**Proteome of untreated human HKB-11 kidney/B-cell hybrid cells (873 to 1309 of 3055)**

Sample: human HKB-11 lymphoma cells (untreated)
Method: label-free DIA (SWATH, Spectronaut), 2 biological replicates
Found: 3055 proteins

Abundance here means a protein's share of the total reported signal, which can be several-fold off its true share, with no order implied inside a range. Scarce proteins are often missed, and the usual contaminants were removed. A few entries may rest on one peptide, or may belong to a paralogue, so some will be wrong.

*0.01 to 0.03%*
AASDHPPT
ABCF2
ACIN1
ACOT13
ACP1
ACTR1A
ADAR
ADISSP
ADK
ADRM1
ADSS2
AHCYL1
AHNAK
AIMP1
AIMP2
AIP
ANXA2
ANXA7
AP1B1
AP1G1
AP1M1
AP2A1
AP3B1
APEH
APOE
ARF5
ARF6
ARFIP2
ARGLU1
ARL3
ARL8B
ARPC3
ARPC5
ASNS
ATAD1
ATAD3A
ATOX1
ATP5MG
ATP6V1B1
ATP6V1B2
ATXN2L
BACC1
BASP1
BAX
BCAP31
BLMH
BLVRA
BYSL
C19orf53
C8orf33
CAD
CAPNS1
CARHSP1
CARM1
CASP3
CBFB
CCAR1
CCAR2
CD63
CDC123
CDC42
CDC5L
CDIPT
CDK4
CELF1
CHD4
CHMP1A
CHMP2A
CHMP4B
CHRAC1
CISD2
CKAP5
CKMT1A
CKS1B
CMPK1
CNDP2
COA3
COLGALT1
COMT
COPG2
COPS3
COPS4
COPS5
COTL1
COX6B1
COX6C
CPNE1
CPNE3
CPVL
CRKL
CSNK2A1
CSNK2B
CSTF3
CTSA
CTSB
CTSC
CYC1
CYFIP2
CYP11B2
CYRIB
DAZAP1
DCTPP1
DDX19A
DDX6
DEFA1/DEFA3
DFFA
DIAPH1
DIS3
DKC1
DLST
DNAJA1
DNAJC9
DNMT1
DPM1
DPP3
DPY30
DR1
DRG1
DRG2
DYNC1I2
DYNLL1
DYNLRB1
EBNA1BP2
ECHDC1
ECI1
EEF1E1
EIF2A
EIF3J
EIF4A2
EIF4G2
EIF5
EIF5B
ELOC
EMD
ERP44
FAIM
FAM136A
FAM162A
FARSA
FIP1L1
FTH1
FXR1
G6PD
GAPVD1
GATD3
GCDH
GET3
GFM1
GGCT
GLUL
GMFB
GNAI3
GNB1
GOT1
GRB2
GRPEL1
GRWD1
GSS
GSTM3
GTF2I
GTPBP4
H1-1
H2AC21
HADHA
HMGN5
HNRNPH2
HP1BP3
HSPA4L
HSPBP1
HUWE1
IDE
IDH1
IDH3A
IDH3G
IGF2BP2
IGF2BP3
ILKAP
IMPA1
IPO4
IPO9
IQGAP1
ISYNA1
ITGB1
ITGB6
JPT1
KRR1
KRT18
KTN1
LARP1
LBR
LCP1
LETM1
LIN7C
LMAN1
LMAN2
LONP1
LYPLA1
LYRM7
M6PR
MANF
MAP2K2
MAZ
MCRIP1
MESD
MICOS10
MKI67
MPST
MRI1
MRPL20
MRPL37
MRPL38
MRTO4
MSH6
MTDH
MTHFD1L
MTREX
MYCBP
MYO3A
NAA10
NACC1
NAE1
NANS
NAPA
NARS1
NCAPH
NCLN
NDUFA2
NDUFB11
NDUFC2-KCTD14/NDUFC2
NHP2
NIP7
NOC2L
NOLC1
NOP58
NRAS
NRDC
NSF
NSUN2
NUDT21
NUMA1
NUP155
NUP214
NUP50
NUP93
OGA
OGT
OTUB1
OXSR1
PAFAH1B2
PAIP1
PAPSS1
PBDC1
PCBD1
PDCD4
PDE12
PEPD
PFAS
PFN2
PGAM5
PGM2
PGM3
PGP
PHF6
PITPNB
PLD3
PM20D2
PMPCA
PMPCB
POLE3
POLR2A
POLR2E
POR
PPIF
PPIH
PPIL4
PPME1
PPP1CB
PPP1CC
PPP2R2A
PPP2R5A
PPP6R3
PREP
PRPF40A
PSMB3
PSMD7
PSPC1
PTPN1
PTRHD1
PYM1
QARS1
RAB18
RAB21
RAB32
RAB35
RAB8A
RAC1
RALB
RANBP2
RANBP3
RBM17
RFC2
RFC3
RFC4
RFC5
RPA2
RPA3
RPL37A
RRP12
SDCBP
SDHB
SEC13
SEC31A
SEC61A1
SEC61B
SERPINH1
SF3A2
SF3B4
SF3B6
SFXN1
SH3GLB2
SLC25A12
SLC25A13
SLC25A4
SMARCA5
SMC2
SMC3
SMS
SNRNP40
SNRPC
SOD2
SON
SORD
SPTAN1
SPTBN1
SRP54
SRP68
SRSF10
STOML2
STT3A
STUB1
SUCLA2
SUCLG1
SYAP1
TAF15
TBRG4
TECR
THOC3
TIA1
TIAL1
TIMM13
TIMM50
TIPRL
TMED9
TOMM34
TOMM70
TOP2B
TP53
TPD52
TPD52L2
TRAPPC3
TRIP13
TRMT10C
TRMT112
TTLL12
TUBB6
TUBG1
TWF2
TXNDC12
TXNRD1
UBAP2L
UBE2C
UBE2V2
UBTF
UFC1
UMPS
UQCR10
UQCRC2
UQCRH
USP14
USP7
VAPA
VARS1
VDAC2
VPS26A
VPS4B
WBP11
WDR43
XPNPEP1
XPO5
XPO7
XPOT
XRN2
YARS2
YES1
YKT6
ZNF326
ZNF789
ZRANB2

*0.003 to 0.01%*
ACAD9
ADD1
AP3D1
ARL6IP5
BRIX1
CHERP
CNBP
CPOX
CRYZ
DDAH1
DHX30
DNAJB11
EMG1
ENY2
FAM50A
FTO
FUNDC2
GRHPR
HBS1L
ME2
MIX23
MRPL13
MRPS17
MTAP
NIPSNAP1
NUP107
OCIAD1
PDCD10
PDLIM5
POLR1C
RAP2B
SEC23IP
SLC25A24
SMARCA4
SS18
TES
UBA6
UFL1
ZNRD2